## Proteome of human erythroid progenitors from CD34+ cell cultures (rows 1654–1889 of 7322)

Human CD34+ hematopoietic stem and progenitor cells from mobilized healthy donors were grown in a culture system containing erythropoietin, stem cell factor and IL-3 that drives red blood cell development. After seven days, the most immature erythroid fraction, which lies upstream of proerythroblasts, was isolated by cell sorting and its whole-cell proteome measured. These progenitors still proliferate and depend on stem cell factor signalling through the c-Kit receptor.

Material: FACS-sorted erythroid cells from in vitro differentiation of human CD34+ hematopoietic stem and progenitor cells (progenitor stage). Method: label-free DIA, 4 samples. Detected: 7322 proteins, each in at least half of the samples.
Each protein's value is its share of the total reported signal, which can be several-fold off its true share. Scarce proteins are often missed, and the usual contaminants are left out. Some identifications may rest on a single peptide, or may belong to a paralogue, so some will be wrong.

AGK Acylglycerol kinase, mitochondrial [Q53H12]  84 ppm
RNMT mRNA cap guanine-N(7) methyltransferase [O43148]  84 ppm
RHEB GTP-binding protein Rheb [Q15382]  84 ppm
BRIP1 Fanconi anemia group J protein [Q9BX63]  84 ppm
PRKAA1 5'-AMP-activated protein kinase catalytic subunit alpha-1 [Q13131]  83 ppm
MRPS6 Small ribosomal subunit protein bS6m [P82932]  83 ppm
HEATR1 HEAT repeat-containing protein 1 [Q9H583]  83 ppm
CBLL1 E3 ubiquitin-protein ligase Hakai [Q75N03]  83 ppm
PLEKHA2 Pleckstrin homology domain-containing family A member 2 [Q9HB19]  83 ppm
HLA-B HLA class I histocompatibility antigen, B alpha chain [P01889]  83 ppm
DPYSL2 Dihydropyrimidinase-related protein 2 [Q16555]  83 ppm
HMGN4 High mobility group nucleosome-binding domain-containing protein 4 [O00479]  83 ppm
NDUFS5 NADH dehydrogenase [ubiquinone] iron-sulfur protein 5 [O43920]  83 ppm
PUM3 Pumilio homolog 3 [Q15397]  83 ppm
PPME1 Protein phosphatase methylesterase 1 [Q9Y570]  83 ppm
DDX27 Probable ATP-dependent RNA helicase DDX27 [Q96GQ7]  82 ppm
WDR5 WD repeat-containing protein 5 [P61964]  82 ppm
DPM3 Dolichol-phosphate mannosyltransferase subunit 3 [Q9P2X0]  82 ppm
WDR43 WD repeat-containing protein 43 [Q15061]  82 ppm
MAP2K1 Dual specificity mitogen-activated protein kinase kinase 1 [Q02750]  82 ppm
SERPINB6 Serpin B6 [P35237]  82 ppm
CIAO1 Probable cytosolic iron-sulfur protein assembly protein CIAO1 [O76071]  82 ppm
RNASEH2A Ribonuclease H2 subunit A [O75792]  82 ppm
NUP62 Nuclear pore glycoprotein p62 [P37198]  82 ppm
NUMA1 Isoform of Q14980, Nuclear mitotic apparatus protein 1 [A0A087WY61]  82 ppm
MRPS22 Small ribosomal subunit protein mS22 [P82650]  82 ppm
GTF2B Transcription initiation factor IIB [Q00403]  82 ppm
RPS6KA3 Ribosomal protein S6 kinase alpha-3 [P51812]  82 ppm
SPART Spartin [Q8N0X7]  82 ppm
EXOSC6 Exosome complex component MTR3 [Q5RKV6]  82 ppm
RPS29 Small ribosomal subunit protein uS14 [P62273]  81 ppm
NDUFS8 NADH dehydrogenase [ubiquinone] iron-sulfur protein 8, mitochondrial [O00217]  81 ppm
NDUFS7 NADH dehydrogenase [ubiquinone] iron-sulfur protein 7, mitochondrial [O75251]  81 ppm
CUL1 Cullin-1 [Q13616]  81 ppm
IDI1 Isopentenyl-diphosphate Delta-isomerase 1 [Q13907]  81 ppm
NPM3 Nucleoplasmin-3 [O75607]  81 ppm
RANGRF Ran guanine nucleotide release factor [Q9HD47]  81 ppm
MRPL19 Large ribosomal subunit protein bL19m [P49406]  81 ppm
CLPX ATP-dependent clpX-like chaperone, mitochondrial [O76031]  81 ppm
NPLOC4 Nuclear protein localization protein 4 homolog [Q8TAT6]  81 ppm
ANKRA2 Ankyrin repeat family A protein 2 [Q9H9E1]  81 ppm
ATXN10 Ataxin-10 [Q9UBB4]  80 ppm
RPIA Ribose-5-phosphate isomerase [P49247]  80 ppm
NIFK MKI67 FHA domain-interacting nucleolar phosphoprotein [Q9BYG3]  80 ppm
EIF2AK2 Interferon-induced, double-stranded RNA-activated protein kinase [P19525]  80 ppm
UBR4 E3 ubiquitin-protein ligase UBR4 [Q5T4S7]  80 ppm
PCYT1A Choline-phosphate cytidylyltransferase A [P49585]  80 ppm
STING1 Stimulator of interferon genes protein [Q86WV6]  80 ppm
ITGB2 Integrin beta-2 [P05107]  80 ppm
NDUFV2 NADH dehydrogenase [ubiquinone] flavoprotein 2, mitochondrial [P19404]  80 ppm
DIS3 Exosome complex exonuclease RRP44 [Q9Y2L1]  80 ppm
PRPSAP2 Phosphoribosyl pyrophosphate synthase-associated protein 2 [O60256]  80 ppm
YY1 Transcriptional repressor protein YY1 [P25490]  80 ppm
SURF6 Surfeit locus protein 6 [O75683]  80 ppm
GTF2F2 General transcription factor IIF subunit 2 [P13984]  79 ppm
RNASEH2B Ribonuclease H2 subunit B [Q5TBB1]  79 ppm
PRPF4 U4/U6 small nuclear ribonucleoprotein Prp4 [O43172]  79 ppm
MTAP S-methyl-5'-thioadenosine phosphorylase [Q13126]  79 ppm
TIMM50 Mitochondrial import inner membrane translocase subunit TIM50 [Q3ZCQ8]  79 ppm
PPP2R1B Serine/threonine-protein phosphatase 2A 65 kDa regulatory subunit A beta isoform [P30154]  79 ppm
SEPHS1 Selenide, water dikinase 1 [P49903]  79 ppm
CUL4A Cullin-4A [Q13619]  79 ppm
FAM184B Protein FAM184B [Q9ULE4]  79 ppm
ALDH6A1 Methylmalonate-semialdehyde/malonate-semialdehyde dehydrogenase [acylating], mitochondrial [Q02252]  79 ppm
UCHL3 Ubiquitin carboxyl-terminal hydrolase isozyme L3 [P15374]  79 ppm
ADAM10 Disintegrin and metalloproteinase domain-containing protein 10 [O14672]  79 ppm
NAA10 N-alpha-acetyltransferase 10 [P41227]  79 ppm
COPE Coatomer subunit epsilon [O14579]  79 ppm
AGPS Alkyldihydroxyacetonephosphate synthase, peroxisomal [O00116]  79 ppm
MTCH2 Mitochondrial carrier homolog 2 [Q9Y6C9]  79 ppm
DIABLO Diablo IAP-binding mitochondrial protein [Q9NR28]  79 ppm
NDUFA13 NADH dehydrogenase [ubiquinone] 1 alpha subcomplex subunit 13 [Q9P0J0]  79 ppm
C1D Nuclear nucleic acid-binding protein C1D [Q13901]  79 ppm
CNOT1 CCR4-NOT transcription complex subunit 1 [A5YKK6]  78 ppm
MRPL43 Large ribosomal subunit protein mL43 [Q8N983]  78 ppm
TGM2 Protein-glutamine gamma-glutamyltransferase 2 [P21980]  78 ppm
PTPN11 Tyrosine-protein phosphatase non-receptor type 11 [Q06124]  78 ppm
EDC3 Enhancer of mRNA-decapping protein 3 [Q96F86]  78 ppm
PRKAR2B cAMP-dependent protein kinase type II-beta regulatory subunit [P31323]  78 ppm
SAP30BP SAP30-binding protein [Q9UHR5]  78 ppm
OSBP Oxysterol-binding protein 1 [P22059]  78 ppm
CHCHD2 Coiled-coil-helix-coiled-coil-helix domain-containing protein 2 [Q9Y6H1]  78 ppm
PSMB3 Proteasome subunit beta type-3 [P49720]  78 ppm
TMX3 Protein disulfide-isomerase TMX3 [Q96JJ7]  78 ppm
MRPL41 Large ribosomal subunit protein mL41 [Q8IXM3]  77 ppm
AK1 Adenylate kinase isoenzyme 1 [P00568]  77 ppm
HMGCL Hydroxymethylglutaryl-CoA lyase, mitochondrial [P35914]  77 ppm
TIMM9 Mitochondrial import inner membrane translocase subunit Tim9 [Q9Y5J7]  77 ppm
GEMIN5 Gem-associated protein 5 [Q8TEQ6]  77 ppm
FAM162A Protein FAM162A [Q96A26]  77 ppm
RBM28 RNA-binding protein 28 [Q9NW13]  77 ppm
RAP1GDS1 Rap1 GTPase-GDP dissociation stimulator 1 [P52306]  77 ppm
RHAG Ammonium transporter Rh type A [Q02094]  77 ppm
POLR2L DNA-directed RNA polymerases I, II, and III subunit RPABC5 [P62875]  77 ppm
PAK1 Serine/threonine-protein kinase PAK 1 [Q13153]  77 ppm
PPP1R7 Protein phosphatase 1 regulatory subunit 7 [Q15435]  77 ppm
CARS1 Cysteine--tRNA ligase, cytoplasmic [P49589]  77 ppm
SNX12 Sorting nexin-12 [Q9UMY4]  77 ppm
CCDC6 Coiled-coil domain-containing protein 6 [Q16204]  76 ppm
CLTB Clathrin light chain B [P09497]  76 ppm
MRM3 rRNA methyltransferase 3, mitochondrial [Q9HC36]  76 ppm
RMDN1 Regulator of microtubule dynamics protein 1 [Q96DB5]  76 ppm
GMPR GMP reductase 1 [P36959]  76 ppm
KDM1A Lysine-specific histone demethylase 1A [O60341]  76 ppm
PPP3CA Protein phosphatase 3 catalytic subunit alpha [Q08209]  76 ppm
NUP153 Nuclear pore complex protein Nup153 [P49790]  76 ppm
MRPL11 Large ribosomal subunit protein uL11m [Q9Y3B7]  76 ppm
TPSB2/TPSAB1 Tryptase beta-2 [P20231]  76 ppm
OSTF1 Osteoclast-stimulating factor 1 [Q92882]  76 ppm
NUP85 Nuclear pore complex protein Nup85 [Q9BW27]  76 ppm
MIX23 Protein MIX23 [Q4VC31]  76 ppm
PSMD5 26S proteasome non-ATPase regulatory subunit 5 [Q16401]  76 ppm
DOK2 Isoform of O60496, Docking protein 2 [E5RJ11]  76 ppm
EXOSC10 Exosome complex component 10 [Q01780]  75 ppm
CHMP4A Charged multivesicular body protein 4a [Q9BY43]  75 ppm
FIP1L1 Pre-mRNA 3'-end-processing factor FIP1 [Q6UN15]  75 ppm
PPAT Amidophosphoribosyltransferase [Q06203]  75 ppm
UBL5 Ubiquitin-like protein 5 [Q9BZL1]  75 ppm
HEXA Beta-hexosaminidase subunit alpha [P06865]  75 ppm
TSG101 Tumor susceptibility gene 101 protein [Q99816]  75 ppm
LSS Lanosterol synthase [P48449]  75 ppm
PAF1 RNA polymerase II-associated factor 1 homolog [Q8N7H5]  75 ppm
MRPL45 Large ribosomal subunit protein mL45 [Q9BRJ2]  75 ppm
RILPL2 RILP-like protein 2 [Q969X0]  75 ppm
POLA1 DNA polymerase alpha catalytic subunit [P09884]  75 ppm
STK10 Serine/threonine-protein kinase 10 [O94804]  75 ppm
VWA5A von Willebrand factor A domain-containing protein 5A [O00534]  75 ppm
PPP1R12C Protein phosphatase 1 regulatory subunit 12C [Q9BZL4]  75 ppm
BYSL Bystin [Q13895]  75 ppm
STAT1 Signal transducer and activator of transcription 1-alpha/beta [P42224]  75 ppm
HSPBP1 Hsp70-binding protein 1 [Q9NZL4]  75 ppm
DFFA DNA fragmentation factor subunit alpha [O00273]  75 ppm
GOLGB1 Golgin subfamily B member 1 [Q14789]  75 ppm
CTTN Src substrate cortactin [Q14247]  75 ppm
RECQL ATP-dependent DNA helicase Q1 [P46063]  74 ppm
TSR1 Pre-rRNA-processing protein TSR1 homolog [Q2NL82]  74 ppm
AP3S1 AP-3 complex subunit sigma-1 [Q92572]  74 ppm
ERO1A ERO1-like protein alpha [Q96HE7]  74 ppm
GATA1 Erythroid transcription factor [P15976]  74 ppm
TMX2 Thioredoxin-related transmembrane protein 2 [Q9Y320]  74 ppm
RPRD1B Regulation of nuclear pre-mRNA domain-containing protein 1B [Q9NQG5]  74 ppm
TBL1XR1 F-box-like/WD repeat-containing protein TBL1XR1 [Q9BZK7]  74 ppm
RBM26 RNA-binding protein 26 [Q5T8P6]  74 ppm
POLDIP2 Polymerase delta-interacting protein 2 [Q9Y2S7]  74 ppm
POLE3 DNA polymerase epsilon subunit 3 [Q9NRF9]  74 ppm
CARHSP1 Calcium-regulated heat-stable protein 1 [Q9Y2V2]  74 ppm
NUDT4 Diphosphoinositol polyphosphate phosphohydrolase 2 [Q9NZJ9]  74 ppm
CD2AP CD2-associated protein [Q9Y5K6]  74 ppm
SELPLG P-selectin glycoprotein ligand 1 [Q14242]  74 ppm
PAK1IP1 p21-activated protein kinase-interacting protein 1 [Q9NWT1]  74 ppm
PTTG1IP Pituitary tumor-transforming gene 1 protein-interacting protein [P53801]  74 ppm
WDR26 WD repeat-containing protein 26 [Q9H7D7]  74 ppm
PTRHD1 Putative peptidyl-tRNA hydrolase PTRHD1 [Q6GMV3]  73 ppm
KIT Mast/stem cell growth factor receptor Kit [P10721]  73 ppm
DHCR7 7-dehydrocholesterol reductase [Q9UBM7]  73 ppm
PLAA Phospholipase A-2-activating protein [Q9Y263]  73 ppm
CTSA Lysosomal protective protein [P10619]  73 ppm
CUTA Protein CutA [O60888]  73 ppm
NUCB2 Nucleobindin-2 [P80303]  73 ppm
KIF2A Kinesin-like protein KIF2A [O00139]  73 ppm
MTX1 Metaxin-1 [Q13505]  73 ppm
CDC73 Parafibromin [Q6P1J9]  73 ppm
UFC1 Ubiquitin-fold modifier-conjugating enzyme 1 [Q9Y3C8]  73 ppm
PTPN1 Tyrosine-protein phosphatase non-receptor type 1 [P18031]  73 ppm
TWF2 Twinfilin-2 [Q6IBS0]  73 ppm
SPIN1 Spindlin-1 [Q9Y657]  73 ppm
TMED5 Transmembrane emp24 domain-containing protein 5 [Q9Y3A6]  73 ppm
PREP Prolyl endopeptidase [P48147]  73 ppm
SLC25A20 Mitochondrial carnitine/acylcarnitine carrier protein [O43772]  73 ppm
PFDN4 Prefoldin subunit 4 [Q9NQP4]  73 ppm
ZBTB25 Zinc finger and BTB domain-containing protein 25 [P24278]  73 ppm
SUB1 Activated RNA polymerase II transcriptional coactivator p15 [P53999]  73 ppm
PUM1 Pumilio homolog 1 [Q14671]  73 ppm
ZNF326 DBIRD complex subunit ZNF326 [Q5BKZ1]  72 ppm
TIA1 Cytotoxic granule associated RNA binding protein TIA1 [P31483]  72 ppm
ANXA11 Annexin A11 [P50995]  72 ppm
ALDH3A2 Aldehyde dehydrogenase family 3 member A2 [P51648]  72 ppm
NCOA5 Nuclear receptor coactivator 5 [Q9HCD5]  72 ppm
EIF2B3 Translation initiation factor eIF2B subunit gamma [Q9NR50]  72 ppm
FXN Frataxin, mitochondrial [Q16595]  72 ppm
FKBP11 Peptidyl-prolyl cis-trans isomerase FKBP11 [Q9NYL4]  72 ppm
CD74 HLA class II histocompatibility antigen gamma chain [P04233]  72 ppm
PRKAG1 5'-AMP-activated protein kinase subunit gamma-1 [P54619]  72 ppm
DCTN1 Dynactin subunit 1 [Q14203]  72 ppm
PRRC1 Protein PRRC1 [Q96M27]  72 ppm
KIAA0753 Protein moonraker [Q2KHM9]  72 ppm
CHLSN Protein cholesin [Q9BRJ6]  72 ppm
ARPC5L Actin-related protein 2/3 complex subunit 5-like protein [Q9BPX5]  72 ppm
ALMS1 Centrosome-associated protein ALMS1 [Q8TCU4]  72 ppm, found in 3 of 4
NUDT1 Oxidized purine nucleoside triphosphate hydrolase [P36639]  72 ppm
CSTF1 Cleavage stimulation factor subunit 1 [Q05048]  72 ppm
KPNA3 Importin subunit alpha-4 [O00505]  72 ppm
NDUFA12 NADH dehydrogenase [ubiquinone] 1 alpha subcomplex subunit 12 [Q9UI09]  72 ppm
RFC3 Replication factor C subunit 3 [P40938]  72 ppm
ZPR1 Zinc finger protein ZPR1 [O75312]  72 ppm
SLC39A14 Metal cation symporter ZIP14 [Q15043]  71 ppm
ARFGAP2 ADP-ribosylation factor GTPase-activating protein 2 [Q8N6H7]  71 ppm
MRPL50 Large ribosomal subunit protein mL50 [Q8N5N7]  71 ppm
HAGH Hydroxyacylglutathione hydrolase, mitochondrial [Q16775]  71 ppm
PIR Pirin [O00625]  71 ppm
TXNDC9 Thioredoxin domain-containing protein 9 [O14530]  71 ppm
GBE1 1,4-alpha-glucan-branching enzyme [Q04446]  71 ppm
ZMPSTE24 CAAX prenyl protease 1 homolog [O75844]  71 ppm
TST Thiosulfate sulfurtransferase [Q16762]  71 ppm
KRR1 KRR1 small subunit processome component homolog [Q13601]  71 ppm
LARP4B La-related protein 4B [Q92615]  71 ppm
ATP6V1H V-type proton ATPase subunit H [Q9UI12]  71 ppm
PYGL Glycogen phosphorylase, liver form [P06737]  71 ppm
GNA11 Guanine nucleotide-binding protein subunit alpha-11 [P29992]  71 ppm
RAB27A Ras-related protein Rab-27A [P51159]  71 ppm
SBDS Ribosome maturation protein SBDS [Q9Y3A5]  71 ppm
NUP58 Nucleoporin p58/p45 [Q9BVL2]  71 ppm
NUP214 Nuclear pore complex protein Nup214 [P35658]  71 ppm
RAB21 Ras-related protein Rab-21 [Q9UL25]  71 ppm
THOC2 THO complex subunit 2 [Q8NI27]  70 ppm
TNS2 Tensin-2 [Q63HR2]  70 ppm
POLR2C DNA-directed RNA polymerase II subunit RPB3 [P19387]  70 ppm
CHMP6 Charged multivesicular body protein 6 [Q96FZ7]  70 ppm
PTK2B Protein-tyrosine kinase 2-beta [Q14289]  70 ppm
SCAMP3 Secretory carrier-associated membrane protein 3 [O14828]  70 ppm
TBC1D15 TBC1 domain family member 15 [Q8TC07]  70 ppm
PLRG1 Pleiotropic regulator 1 [O43660]  70 ppm
VAMP7 Vesicle-associated membrane protein 7 [P51809]  70 ppm
TIMM8A Mitochondrial import inner membrane translocase subunit Tim8 A [O60220]  70 ppm
MRPL17 Large ribosomal subunit protein bL17m [Q9NRX2]  70 ppm
TKFC Triokinase/FMN cyclase [Q3LXA3]  70 ppm
IREB2 Iron-responsive element-binding protein 2 [P48200]  70 ppm
PTPRC Receptor-type tyrosine-protein phosphatase C [P08575]  70 ppm
ATL3 Atlastin-3 [Q6DD88]  70 ppm
ARPP19 cAMP-regulated phosphoprotein 19 [P56211]  70 ppm
CTNNA1 Catenin alpha-1 [P35221]  70 ppm
CYRIB CYFIP-related Rac1 interactor B [Q9NUQ9]  70 ppm
SLC25A11 Mitochondrial 2-oxoglutarate/malate carrier protein [Q02978]  70 ppm
WDHD1 WD repeat and HMG-box DNA-binding protein 1 [O75717]  70 ppm
DNAJC3 DnaJ homolog subfamily C member 3 [Q13217]  70 ppm
RTF1 RNA polymerase-associated protein RTF1 homolog [Q92541]  70 ppm